Title: Shf SH2 domain-containing adapter protein F, Mus musculus [Q8CG80]

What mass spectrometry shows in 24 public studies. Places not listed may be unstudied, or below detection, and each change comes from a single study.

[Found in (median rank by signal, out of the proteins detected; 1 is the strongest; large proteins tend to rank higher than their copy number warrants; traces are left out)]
• Purkinje cells — no. 1200 of 2600 (1 study)
• cerebellum — no. 2000 of 6000 (7 studies, 1600 to 3400)
• brain — no. 3800 of 7500 (7 studies, 1900 to 5900)
• cerebral cortex — no. 4400 of 8600 (1 study)
• posterior presomitic mesoderm — no. 4600 of 7400 (1 study)
• thalamus — no. 5300 of 8800 (1 study)
• anterior presomitic mesoderm — no. 5000 of 7500 (1 study)
• hippocampus — no. 5200 of 7700 (3 studies, 3500 to 5600)
• somites — no. 5400 of 7800 (1 study)

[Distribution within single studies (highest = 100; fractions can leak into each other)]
• cerebellum 100, cerebral cortex 43, hippocampus 35
• cerebellum 100, hippocampus 24, frontal cortex 23, striatum 19, down to tectum 15

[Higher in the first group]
• 4 weeks vs 1 week of age [brain of C57BL/6J mice]: 1.5x (n=9)
• 120 h vs 0 h [mouse embryonic stem cell-derived gastruloids]: quantified only in 120 h (n=3)

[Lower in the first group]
• Tmed6 knockdown vs control [mouse MIN6 pancreatic beta-cells]: 1.6x (n=4)
• Mfn2 knockout vs control, at 8 weeks [YFP-high sorted Purkinje neurons of mice]: 2x (n=3)

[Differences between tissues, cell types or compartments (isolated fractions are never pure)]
• cerebellum vs frontal cortex [Mus musculus]: 4.3x higher (n=8)

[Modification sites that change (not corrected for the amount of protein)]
• Y64 phosphotyrosine (Q8CG80): Fgfr2 lacking exon 18 vs full-length Fgfr2 [mouse NMuMG mammary epithelial cells stably expressing the indicated construct]: quantified only in Fgfr2-FL (n=3)